METE Cobalamin-independent methionine synthase in Chlamydomonas reinhardtii

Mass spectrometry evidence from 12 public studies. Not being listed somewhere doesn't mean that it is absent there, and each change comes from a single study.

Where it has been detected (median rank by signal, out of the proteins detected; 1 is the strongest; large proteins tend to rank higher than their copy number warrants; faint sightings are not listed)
cultured cells  rank 54 of 1900 (9 studies, middle half 15 to 72)

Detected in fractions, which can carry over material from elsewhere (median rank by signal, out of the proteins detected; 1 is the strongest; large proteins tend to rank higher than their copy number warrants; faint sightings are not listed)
cultured cells, extracellular vesicles  rank 19 of 1400 (1 study)
flagella, membrane and matrix  rank 16 of 560 (1 study)
cultured cells, culture medium  rank 38 of 690 (1 study)
cilia  rank 66 of 940 (1 study)